Title: Selenium-binding protein 1 (MGAL_10B044391) in Mytilus galloprovincialis [A0A8B6CLA2]

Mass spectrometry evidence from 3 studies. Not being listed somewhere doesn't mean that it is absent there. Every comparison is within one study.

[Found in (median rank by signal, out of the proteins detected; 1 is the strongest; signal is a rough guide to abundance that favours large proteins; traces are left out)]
  gill; #310 of 3600 (1 study)
  oocytes; #450 of 2700 (1 study)
  hemocytes; #580 of 1100 (1 study)